## Sus scrofa HSP90AA1 (Heat shock protein HSP 90-alpha) [O02705]

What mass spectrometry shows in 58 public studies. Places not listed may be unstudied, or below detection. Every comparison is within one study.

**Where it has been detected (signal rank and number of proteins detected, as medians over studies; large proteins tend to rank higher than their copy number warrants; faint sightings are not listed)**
• endometrium: no. 7 of 5100 (1 study)
• granulosa cells: no. 9 of 3700 (2 studies, 7 to 11)
• adenohypophysis: no. 23 of 2600 (1 study)
• duodenum: no. 29 of 3500 (1 study)
• IPEC-J2 cells (Sus scrofa with Salmonella enterica): no. 23 of 2100 (1 study)
• jejunum (Sus scrofa domesticus with Porcine epidemic diarrhea virus): no. 18 of 1300 (1 study)
• cecum: no. 31 of 3500 (1 study)
• cerebral cortex: no. 36 of 4600 (1 study)
• jejunum: no. 34 of 3500 (1 study)
• lung lower lobe: no. 33 of 3200 (1 study)
• pituitary gland: no. 47 of 6400 (1 study)
• airway leukocytes: no. 29 of 2400 (1 study)
• muscle satellite cells: no. 31 of 2700 (1 study)
• oocytes: no. 26 of 1700 (1 study)
• IPEC-J2 cells: no. 29 of 2000 (1 study)
• Sertoli cells: no. 5 of 59 (1 study)
• proximal colon: no. 39 of 3500 (1 study)
• pancreatic ductal organoids: no. 67 of 8300 (1 study)
• lung upper lobe: no. 40 of 2900 (1 study)
• kidney: no. 44 of 3300 (1 study)
• stomach pylorus: no. 43 of 3000 (1 study)
• ileum: no. 45 of 3300 (1 study)
• lung: no. 58 of 4600 (1 study)
• stomach fundus: no. 43 of 2400 (1 study)
• caudate nucleus: no. 63 of 5100 (1 study)
• jejunum: no. 34 of 1300 (1 study)
• longissimus dorsi muscle: no. 68 of 5100 (1 study)
• small intestine submucosa: no. 40 of 1300 (1 study)
• retina: no. 28 of 610 (3 studies, 24 to 28)
• liver: no. 74 of 3700 (2 studies, 46 to 100)
• lung: no. 82 of 4200 (2 studies, 25 to 140)
• distal colon: no. 80 of 3200 (1 study)
• bladder urothelium: no. 34 of 490 (1 study)
• liver: no. 72 of 1500 (1 study)
• skeletal muscle (thigh): no. 78 of 1700 (1 study)
• sperm: no. 74 of 1500 (2 studies, 33 to 120)
• skeletal muscle (upper arm): no. 79 of 1600 (1 study)
• pancreas: no. 180 of 6500 (2 studies, 49 to 310)
• right atrium: no. 190 of 5200 (1 study)
• artery: no. 130 of 2100 (1 study)
• peripheral blood mononuclear cells: no. 150 of 2800 (1 study)
• vocal fold: no. 110 of 1600 (1 study)
• skeletal muscle: no. 120 of 1800 (4 studies, 94 to 140)
• breast: no. 130 of 2200 (1 study)
• left atrium: no. 210 of 5200 (1 study)
• left ventricle: no. 200 of 5000 (1 study)
• biceps femoris muscle: no. 92 of 910 (1 study)
• heart left ventricle: no. 150 of 2400 (2 studies, 120 to 190)
• triceps brachii muscle: no. 96 of 950 (1 study)
• heart: no. 140 of 1700 (3 studies, 46 to 140)
• anterior pituitary cells: no. 270 of 6400 (1 study)
• sperm: no. 140 of 1700 (1 study)
• heart: no. 130 of 1400 (1 study)
• right ventricle: no. 270 of 5000 (1 study)
• articular cartilage: no. 86 of 520 (1 study)
• fermented sausage (Sus scrofa with Lactococcus lactis): no. 230 of 1900 (1 study)
• feces (microbial community with Sus scrofa domesticus): no. 71 of 160 (1 study)
• maxillary alveolar bone: no. 120 of 430 (1 study)
• glomerulus: no. 260 of 1400 (1 study)
• mandibular alveolar bone: no. 140 of 400 (1 study)
• skeletal muscle: no. 220 of 780 (1 study)
• blood plasma: no. 400 of 1000 (1 study)

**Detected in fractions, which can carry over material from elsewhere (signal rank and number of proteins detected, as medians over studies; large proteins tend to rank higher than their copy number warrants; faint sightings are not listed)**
• oviductal fluid, extracellular vesicles: no. 1 of 180 (1 study)
• liver, cytosol: no. 27 of 1300 (1 study)
• gastric parietal cells, tubulovesicles: no. 51 of 2400 (1 study)
• gastric parietal cells, stimulation-associated vesicles: no. 61 of 2400 (1 study)
• kidney, cytosol: no. 60 of 1600 (1 study)
• small intestine, extracellular matrix: no. 59 of 700 (1 study)
• liver, microsomes: no. 97 of 1600 (1 study)
• artery, decellularized extracellular matrix: no. 160 of 2400 (1 study)
• liver, microsomes: no. 150 of 1800 (1 study)
• small intestine, decellularized extracellular matrix: no. 63 of 320 (1 study)
• breast, decellularized extracellular matrix: no. 240 of 1300 (1 study)
• seminal plasma, extracellular vesicles: no. 320 of 1700 (2 studies, 240 to 400)

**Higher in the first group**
• blood plasma of female Yorkshire pigs depleted of abundant proteins, 36 h into the experiment; abdominal sepsis with early APRV vs sham laparotomy: 3.4× (n=4)
• longissimus dorsi muscle of small-body Lijiang pigs; 6 months vs 0 months old, small-body Lijiang pigs: 1.6× (n=3)
• exudate from pork longissimus lumborum muscle, peptides below 10 kDa; storage at -2 C for 25 days vs fresh: 2.6× (n=3)
• skeletal muscle of domestic pigs; DMD exon 52 deletion vs wild type, 4 months old: 1.5× (n=4)